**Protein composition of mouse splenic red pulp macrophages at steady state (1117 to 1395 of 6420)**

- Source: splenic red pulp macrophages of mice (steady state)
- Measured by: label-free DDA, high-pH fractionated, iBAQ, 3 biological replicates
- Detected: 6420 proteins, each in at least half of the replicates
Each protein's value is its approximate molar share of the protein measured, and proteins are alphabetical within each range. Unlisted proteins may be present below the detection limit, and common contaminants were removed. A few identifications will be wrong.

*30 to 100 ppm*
gene	protein id	protein
Abcc3	B2RX12	ATP-binding cassette sub-family C member 3
Abce1	P61222	ATP-binding cassette sub-family E member 1
Acad9	Q8JZN5	Complex I assembly factor ACAD9, mitochondrial
Acp1	Q9D358	Low molecular weight phosphotyrosine protein phosphatase
Acsl1	P41216	Long-chain-fatty-acid--CoA ligase 1
Acss1	Q99NB1	Acetyl-coenzyme A synthetase 2-like, mitochondrial
Actl6a	Q9Z2N8	Actin-like protein 6A
Acyp1	P56376	Acylphosphatase-1
Adk	P55264	Adenosine kinase
Adprs	Q8CG72	ADP-ribosylhydrolase ARH3
Aga	Q64191	N(4)-(beta-N-acetylglucosaminyl)-L-asparaginase
Agpat3	Q9D517	1-acyl-sn-glycerol-3-phosphate acyltransferase gamma
Aldh16a1	Q571I9	Aldehyde dehydrogenase family 16 member A1
Aldh18a1	Q9Z110	Delta-1-pyrroline-5-carboxylate synthase
Alg5	Q9DB25	Dolichyl-phosphate beta-glucosyltransferase
Ap1b1	O35643	AP-1 complex subunit beta-1
Ap1g1	P22892	AP-1 complex subunit gamma-1
Apool	Q78IK4	MICOS complex subunit Mic27
Arcn1	Q5XJY5	Coatomer subunit delta
Arhgap1	Q5FWK3	Rho GTPase-activating protein 1
Arhgap17	Q3UIA2	Rho GTPase-activating protein 17
Arpc5l	Q9D898	Actin-related protein 2/3 complex subunit 5-like protein
Arrb2	Q91YI4	Beta-arrestin-2
Asph	Q8BSY0	Aspartyl/asparaginyl beta-hydroxylase
Atp6v1d	P57746	V-type proton ATPase subunit D
Atp6v1h	Q8BVE3	V-type proton ATPase subunit H
Bak1	O08734	Bcl-2 homologous antagonist/killer
Brk1	Q91VR8	Protein BRICK1
C1qa	P98086	Complement C1q subcomponent subunit A
C1qbp	O35658	Complement component 1 Q subcomponent-binding protein, mitochondrial
Capns1	O88456	Calpain small subunit 1
Casp8	O89110	Caspase-8
Cbr3	Q8K354	Carbonyl reductase [NADPH] 3
Cbx5	Q61686	Chromobox protein homolog 5
Ccdc47	Q9D024	PAT complex subunit CCDC47
Cd1d1/Cd1d2	P11609	Antigen-presenting glycoprotein CD1d1
Cd36	Q08857	Platelet glycoprotein 4
Cd47	Q61735	Leukocyte surface antigen CD47
Cd48	P18181	CD48 antigen
Cdc37	Q61081	Hsp90 co-chaperone Cdc37
Chchd2	Q9D1L0	Coiled-coil-helix-coiled-coil-helix domain-containing protein 2
Chmp5	Q9D7S9	Charged multivesicular body protein 5
Clec6a	Q9JKF4	C-type lectin domain family 6 member A
Cln5	Q3UMW8	Bis(monoacylglycero)phosphate synthase CLN5
Cnn2	Q08093	Calponin-2
Cnp	P16330	2',3'-cyclic-nucleotide 3'-phosphodiesterase
Creld2	Q9CYA0	Protein disulfide isomerase Creld2
Crlf3	Q9Z2L7	Cytokine receptor-like factor 3
Cryzl2	Q3UNZ8	Quinone oxidoreductase-like protein 2
Csnk2a1	Q60737	Casein kinase II subunit alpha
Csnk2b	P67871	Casein kinase II subunit beta
Cst3	P21460	Cystatin-C
Ctbp1	O88712	C-terminal-binding protein 1
Cyth4	Q80YW0	Cytohesin-4
Dcps	Q9DAR7	m7GpppX diphosphatase
Dctn3	Q9Z0Y1	Dynactin subunit 3
Ddx1	Q91VR5	ATP-dependent RNA helicase DDX1
Dhcr7	O88455	7-dehydrocholesterol reductase
Dhrs4	Q99LB2	Dehydrogenase/reductase SDR family member 4
Dlat	Q8BMF4	Dihydrolipoyllysine-residue acetyltransferase component of pyruvate dehydrogenase complex, mitochondrial
Dnajc5	P60904	DnaJ homolog subfamily C member 5
Dnajc9	Q91WN1	DnaJ homolog subfamily C member 9
Dnpep	Q9Z2W0	Aspartyl aminopeptidase
Dpm1	O70152	Dolichol-phosphate mannosyltransferase subunit 1
Dpp3	Q99KK7	Dipeptidyl peptidase 3
Dpy30	Q99LT0	Protein dpy-30 homolog
Dram2	Q9CR48	DNA damage-regulated autophagy modulator protein 2
Dync1h1	Q9JHU4	Cytoplasmic dynein 1 heavy chain 1
Dync1i2	O88487	Cytoplasmic dynein 1 intermediate chain 2
Dynll2	Q9D0M5	Dynein light chain 2, cytoplasmic
Ech1	O35459	Delta(3,5)-Delta(2,4)-dienoyl-CoA isomerase, mitochondrial
Eci2	Q9WUR2	Enoyl-CoA delta isomerase 2
Eif2s2	Q99L45	Eukaryotic translation initiation factor 2 subunit 2
Eif3a	P23116	Eukaryotic translation initiation factor 3 subunit A
Eif3b	Q8JZQ9	Eukaryotic translation initiation factor 3 subunit B
Eif3c	Q8R1B4	Eukaryotic translation initiation factor 3 subunit C
Eif3e	P60229	Eukaryotic translation initiation factor 3 subunit E
Eif3f	Q9DCH4	Eukaryotic translation initiation factor 3 subunit F
Eif3g	Q9Z1D1	Eukaryotic translation initiation factor 3 subunit G
Eif3i	Q9QZD9	Eukaryotic translation initiation factor 3 subunit I
Eif3k	Q9DBZ5	Eukaryotic translation initiation factor 3 subunit K
Eif3l	Q8QZY1	Eukaryotic translation initiation factor 3 subunit L
Eif4h	Q9WUK2	Eukaryotic translation initiation factor 4H
Entpd1	P55772	Ectonucleoside triphosphate diphosphohydrolase 1
Epb41l2	O70318	Band 4.1-like protein 2
Epb41l3	Q9WV92	Band 4.1-like protein 3
Epdr1	Q99M71	Mammalian ependymin-related protein 1
Erlec1	Q8VEH8	Endoplasmic reticulum lectin 1
Esyt1	Q3U7R1	Extended synaptotagmin-1
Evi2b	Q8VD58	Protein EVI2B
Fam162a	Q9D6U8	Protein FAM162A
Farsa	Q8C0C7	Phenylalanine--tRNA ligase alpha subunit
Farsb	Q9WUA2	Phenylalanine--tRNA ligase beta subunit
Fcgr1	P26151	High affinity immunoglobulin gamma Fc receptor I
Fga	E9PV24	Fibrinogen alpha chain
Fgb	Q8K0E8	Fibrinogen beta chain
Flot1	O08917	Flotillin-1
Flot2	Q60634	Flotillin-2
Fn1	P11276	Fibronectin
Fnbp1	Q80TY0	Formin-binding protein 1
Fyb1	O35601	FYN-binding protein 1
Fyn	P39688	Tyrosine-protein kinase Fyn
Galns	Q571E4	N-acetylgalactosamine-6-sulfatase
Gba1	P17439	Lysosomal acid glucosylceramidase
Gbp9	Q8BTS3	Guanylate-binding protein 9
Gdi1	P50396	Rab GDP dissociation inhibitor alpha
Get3	O54984	ATPase GET3
Glo1	Q9CPU0	Lactoylglutathione lyase
Gls	D3Z7P3	Glutaminase kidney isoform, mitochondrial
Gmpr2	Q99L27	GMP reductase 2
Gna13	P27601	Guanine nucleotide-binding protein subunit alpha-13
Gnaq	P21279	Guanine nucleotide-binding protein G(q) subunit alpha
Gnas	P63094	Guanine nucleotide-binding protein G(s) subunit alpha isoforms short
Gpd2	Q64521	Glycerol-3-phosphate dehydrogenase, mitochondrial
H2-DMb1	P35737	Class II histocompatibility antigen, M beta 1 chain
Hibch	Q8QZS1	3-hydroxyisobutyryl-CoA hydrolase, mitochondrial
Hide1	Q75VT8	Protein HIDE1
Hint2	Q9D0S9	Adenosine 5'-monophosphoramidase HINT2
Hm13	Q9D8V0	Signal peptide peptidase
Hmgcl	P38060	Hydroxymethylglutaryl-CoA lyase, mitochondrial
Hnrnpr	Q8VHM5	Heterogeneous nuclear ribonucleoprotein Q
Hsdl1	Q8BTX9	Inactive hydroxysteroid dehydrogenase-like protein 1
Hvcn1	Q3U2S8	Voltage-gated hydrogen channel 1
Ighv1-18	A0A0A6YXN4	Immunoglobulin heavy variable V1-18
Igsf6	P0C6B7	Immunoglobulin superfamily member 6
Ilf2	Q9CXY6	Interleukin enhancer-binding factor 2
Iqgap2	Q3UQ44	Ras GTPase-activating-like protein IQGAP2
Isyna1	Q9JHU9	Inositol-3-phosphate synthase 1
Itgb5	O70309	Integrin beta-5
Itm2b	O89051	Integral membrane protein 2B
Kcnj10	Q9JM63	ATP-sensitive inward rectifier potassium channel 10
Leprot	O89013	Leptin receptor gene-related protein
Letm1	Q9Z2I0	Mitochondrial proton/calcium exchanger protein
Lgals9	O08573	Galectin-9
Lonp1	Q8CGK3	Lon protease homolog, mitochondrial
Lrpap1	P55302	Alpha-2-macroglobulin receptor-associated protein
Lrpprc	Q6PB66	Leucine-rich PPR motif-containing protein, mitochondrial
Lsm2	O35900	U6 snRNA-associated Sm-like protein LSm2
Lsm4	Q9QXA5	U6 snRNA-associated Sm-like protein LSm4
Lst1	O08843	Leukocyte-specific transcript 1 protein
Ly86	O88188	Lymphocyte antigen 86
Magt1	Q9CQY5	Dolichyl-diphosphooligosaccharide--protein glycosyltransferase subunit MAGT1
Manba	Q8K2I4	Beta-mannosidase
Matr3	Q8K310	Matrin-3
Mbnl1	Q9JKP5	Muscleblind-like protein 1
Mesd	Q9ERE7	LRP chaperone MESD
Mmut	P16332	Methylmalonyl-CoA mutase, mitochondrial
Mpc2	Q9D023	Mitochondrial pyruvate carrier 2
Mpp1	P70290	55 kDa erythrocyte membrane protein
Mtap	Q9CQ65	S-methyl-5'-thioadenosine phosphorylase
Mtarc2	Q922Q1	Mitochondrial amidoxime reducing component 2
Mthfsl	L7N466	5-formyltetrahydrofolate cyclo-ligase
Nap1l4	Q78ZA7	Nucleosome assembly protein 1-like 4
Ncstn	P57716	Nicastrin
Ndufb8	Q9D6J5	NADH dehydrogenase [ubiquinone] 1 beta subcomplex subunit 8, mitochondrial
Ndufb9	Q9CQJ8	NADH dehydrogenase [ubiquinone] 1 beta subcomplex subunit 9
Nenf	Q9CQ45	Neudesin
Nipsnap3b	Q9CQE1	Protein NipSnap homolog 3B
Nmral1	Q8K2T1	NmrA-like family domain-containing protein 1
Npc1	O35604	NPC intracellular cholesterol transporter 1
Nqo2	Q9JI75	Ribosyldihydronicotinamide dehydrogenase [quinone]
Nucb2	P81117	Nucleobindin-2
Opa1	P58281	Dynamin-like GTPase OPA1, mitochondrial
P2ry13	Q9D8I2	P2Y purinoceptor 13
Pabpn1	Q8CCS6	Polyadenylate-binding protein 2
Pafah1b1	P63005	Platelet-activating factor acetylhydrolase IB subunit beta
Parp1	P11103	Poly [ADP-ribose] polymerase 1
Pdap1	Q3UHX2	28 kDa heat- and acid-stable phosphoprotein
Pdcd10	Q8VE70	Programmed cell death protein 10
Pea15	Q62048	Astrocytic phosphoprotein PEA-15
Pecr	Q99MZ7	Peroxisomal trans-2-enoyl-CoA reductase
Pef1	Q8BFY6	Peflin
Pepd	Q11136	Xaa-Pro dipeptidase
Pgap1	Q3UUQ7	GPI inositol-deacylase
Phf5a	P83870	PHD finger-like domain-containing protein 5A
Phgdh	Q61753	D-3-phosphoglycerate dehydrogenase
Pla2g4a	P47713	Cytosolic phospholipase A2
Plekho2	Q8K124	Pleckstrin homology domain-containing family O member 2
Pole3	Q9JKP7	DNA polymerase epsilon subunit 3
Pon2	Q62086	Serum paraoxonase/arylesterase 2
Ppid	Q9CR16	Peptidyl-prolyl cis-trans isomerase D
Ppil1	Q9D0W5	Peptidyl-prolyl cis-trans isomerase-like 1
Ppp1r7	Q3UM45	Protein phosphatase 1 regulatory subunit 7
Ppp1r9b	Q6R891	Neurabin-2
Ppp2ca	P63330	Serine/threonine-protein phosphatase 2A catalytic subunit alpha isoform
Ppp2r2a	Q6P1F6	Serine/threonine-protein phosphatase 2A 55 kDa regulatory subunit B alpha isoform
Prkacb	P68181	cAMP-dependent protein kinase catalytic subunit beta
Prss34	Q80UR4	Mast cell protease-11
Psmb6	Q60692	Proteasome subunit beta type-6
Psmb7	P70195	Proteasome subunit beta type-7
Psmc1	P62192	26S proteasome regulatory subunit 4
Psmc4	P54775	26S proteasome regulatory subunit 6B
Psmc6	P62334	26S proteasome regulatory subunit 10B
Psmd12	Q9D8W5	26S proteasome non-ATPase regulatory subunit 12
Psmd2	Q8VDM4	26S proteasome non-ATPase regulatory subunit 2
Psmd6	Q99JI4	26S proteasome non-ATPase regulatory subunit 6
Psmd9	Q9CR00	26S proteasome non-ATPase regulatory subunit 9
Ptprm	P28828	Receptor-type tyrosine-protein phosphatase mu
Pycr3	Q9DCC4	Pyrroline-5-carboxylate reductase 3
QNG1	G3X8U3	Queuosine 5'-phosphate N-glycosylase/hydrolase
Rab1b	Q9D1G1	Ras-related protein Rab-1B
Rab5a	Q9CQD1	Ras-related protein Rab-5A
Rae1	Q8C570	mRNA export factor
Rars1	Q9D0I9	Arginine--tRNA ligase, cytoplasmic
Rbm14	Q8C2Q3	RNA-binding protein 14
Rbm3	O89086	RNA-binding protein 3
Rbx1	P62878	E3 ubiquitin-protein ligase RBX1
Rexo2	Q9D8S4	Oligoribonuclease, mitochondrial
Rp2	Q9EPK2	Protein XRP2
Rps10	P63325	Small ribosomal subunit protein eS10
Rps27	Q6ZWU9	Small ribosomal subunit protein eS27
Rps29	P62274	Small ribosomal subunit protein uS14
Rraga/Rragb	Q80X95	Ras-related GTP-binding protein A
Rras2	P62071	Ras-related protein R-Ras2
Rtn3	Q9ES97	Reticulon-3
Sae1	Q9R1T2	SUMO-activating enzyme subunit 1
Sars1	P26638	Serine--tRNA ligase, cytoplasmic
Sbds	P70122	Ribosome maturation protein SBDS
Scamp3	Q3UXS0	Secretory carrier-associated membrane protein
Sec62	Q8BU14	Translocation protein SEC62
Selenbp1/Selenbp2	P17563	Methanethiol oxidase
Septin11	Q8C1B7	Septin-11
Serbp1	Q9CY58	SERPINE1 mRNA-binding protein 1
Sf3b1	Q99NB9	Splicing factor 3B subunit 1
Sf3b6	P59708	Splicing factor 3B subunit 6
Sgta	Q8BJU0	Small glutamine-rich tetratricopeptide repeat-containing protein alpha
Slc12a2	P55012	Solute carrier family 12 member 2
Slc25a12	Q8BH59	Electrogenic aspartate/glutamate antiporter SLC25A12, mitochondrial
Slc29a3	Q99P65	Equilibrative nucleoside transporter 3
Slc37a2	Q9WU81	Glucose-6-phosphate exchanger SLC37A2
Slc4a1	P04919	Band 3 anion transport protein
Smap2	Q7TN29	Stromal membrane-associated protein 2
Smarca5	Q91ZW3	SWI/SNF-related matrix-associated actin-dependent regulator of chromatin subfamily A member 5
Smc3	Q9CW03	Structural maintenance of chromosomes protein 3
Snapin	Q9Z266	SNARE-associated protein Snapin
Snrnp200	Q6P4T2	U5 small nuclear ribonucleoprotein 200 kDa helicase
Snrnp40	Q6PE01	U5 small nuclear ribonucleoprotein 40 kDa protein
Snrpc	Q62241	U1 small nuclear ribonucleoprotein C
Snx1	Q9WV80	Sorting nexin-1
Snx9	Q91VH2	Sorting nexin-9
Srsf10	Q9R0U0	Serine/arginine-rich splicing factor 10
Stk4	Q9JI11	Serine/threonine-protein kinase 4
Stmn1	P54227	Stathmin
Strap	Q9Z1Z2	Serine-threonine kinase receptor-associated protein
Stxbp2	Q64324	Syntaxin-binding protein 2
Swap70	Q6A028	Switch-associated protein 70
Tcea1	P10711	Transcription elongation factor A protein 1
Tecr	Q9CY27	Very-long-chain enoyl-CoA reductase
Tfg	Q9Z1A1	TFG protein
Tmed7	E9Q7G1	Transmembrane emp24 domain-containing protein 7
Tmem106a	Q8VC04	Transmembrane protein 106A
Tmem192	Q9CXT7	Transmembrane protein 192
Tomm34	Q9CYG7	Mitochondrial import receptor subunit TOM34
Tomm40	Q9QYA2	Mitochondrial import receptor subunit TOM40 homolog
Tomm70	Q9CZW5	Mitochondrial import receptor subunit TOM70
Tpm1	G5E8R1	Tropomyosin 1, alpha
Tpp1	O89023	Tripeptidyl-peptidase 1
Tpr	Q7M739	Nucleoprotein TPR
Trap1	Q9CQN1	Heat shock protein 75 kDa, mitochondrial
Trappc3	O55013	Trafficking protein particle complex subunit 3
Tuba4a	P68368	Tubulin alpha-4A chain
Txndc12	Q9CQU0	Thioredoxin domain-containing protein 12
Ube2k	P61087	Ubiquitin-conjugating enzyme E2 K
Uggt1	Q6P5E4	UDP-glucose:glycoprotein glucosyltransferase 1
Umps	P13439	Uridine 5'-monophosphate synthase
Uqcrq	Q9CQ69	Cytochrome b-c1 complex subunit 8
Uso1	Q9Z1Z0	General vesicular transport factor p115
Usp5	P56399	Ubiquitin carboxyl-terminal hydrolase 5
Vamp7	P70280	Vesicle-associated membrane protein 7
Vav1	P27870	Proto-oncogene vav
Vcl	Q64727	Vinculin
Vma21	Q78T54	Vacuolar ATPase assembly integral membrane protein Vma21
Vps4b	P46467	Vacuolar protein sorting-associated protein 4B
Wasf2	Q8BH43	Actin-binding protein WASF2
Wdr5	P61965	WD repeat-containing protein 5
Ykt6	Q9CQW1	Synaptobrevin homolog YKT6
Zfp362	B1ASA5	Zinc finger protein 362
Znf207	Q9JMD0	BUB3-interacting and GLEBS motif-containing protein ZNF207
Zyx	Q62523	Zyxin